# Serinc5 – Serine incorporator 5 in Rattus norvegicus [Q63175]

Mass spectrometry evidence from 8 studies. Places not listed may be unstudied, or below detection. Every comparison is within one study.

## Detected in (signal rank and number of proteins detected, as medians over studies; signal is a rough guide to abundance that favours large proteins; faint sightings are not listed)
• spinal cord  #2000 of 5500 (4 studies, 940 to 3000)
• oligodendrocyte precursor cells  #1700 of 3400 (1 study)
• hippocampus  #4500 of 8000 (3 studies, 2400 to 5000)